# Rgma – Repulsive guidance molecule A in Mus musculus

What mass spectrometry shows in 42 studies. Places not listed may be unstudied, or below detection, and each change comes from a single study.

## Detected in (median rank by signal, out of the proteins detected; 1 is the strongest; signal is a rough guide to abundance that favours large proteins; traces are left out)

cerebrospinal fluid: rank 390 of 1100 (7 studies, 190 to 650)
primary neurons: rank 2500 of 9200 (1 study)
brain: rank 2500 of 7500 (7 studies, 1900 to 5800)
mixed forebrain culture: rank 1900 of 3300 (1 study)
cortical neurons: rank 2700 of 6500 (4 studies, 2400 to 4200)
spinal cord stem cell cultures: rank 3200 of 7700 (1 study)
cerebral cortex: rank 3800 of 7800 (2 studies, 3200 to 4300)
cortico-hippocampal neurons: rank 2700 of 4000 (1 study)
hippocampal neurons: rank 3800 of 7300 (2 studies, 3100 to 4600)
hippocampus: rank 3700 of 6500 (5 studies, 1300 to 4200)
striatum: rank 4200 of 7700 (2 studies, 3600 to 4800)
cerebellum: rank 4200 of 6800 (2 studies, 3900 to 4500)
thalamus: rank 4800 of 8800 (1 study)
hypothalamus: rank 4400 of 7100 (3 studies, 4000 to 4500)
colon: rank 6000 of 8800 (1 study)

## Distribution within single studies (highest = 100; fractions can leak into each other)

fractions of neural stem cells: nucleus 100, whole 56, cytosol 44

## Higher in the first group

96 h vs 0 h [mouse embryonic stem cell-derived gastruloids]: quantified only in 96 h (n=3)
120 h vs 0 h [mouse embryonic stem cell-derived gastruloids]: quantified only in 120 h (n=3)
glutamatergic neuron-specific Fbxo7 knockout vs wild type [synaptic membrane fraction from striatum of mice]: 1.7x (n=3)

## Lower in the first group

4 weeks vs 1 week of age [brain of C57BL/6J mice]: 3.3x (n=9)
medium from Atg7 knockout adipocytes vs medium from wild type adipocytes, both on high-fat diet [medium conditioned for 24 h by gonadal white adipose tissue adipocytes from high-fat-diet-fed mice]: 3.7x (n=4)

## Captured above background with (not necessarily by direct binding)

anti-IgLON5 antibody-induced IgLON5 cluster proximity labeling vs control IgG labeling [primary hippocampal neurons from wild-type neonatal mice cultured to DIV12, biotinylated by antibody-guided proximity labeling]: 3.2x (n=4)

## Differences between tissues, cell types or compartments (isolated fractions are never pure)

brain capillary fraction vs whole brain lysate [Mus musculus]: quantified only in whole brain (n=4)
nucleus vs cytosol [mouse neural stem cells]: 2x higher (n=4)

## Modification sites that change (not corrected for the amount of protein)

S345 O-GalNAc glycosylation (Q6PCX7): Galnt3 knockout vs wild type [submandibular gland of six-month-old male mice]: 1.5x lower (n=2)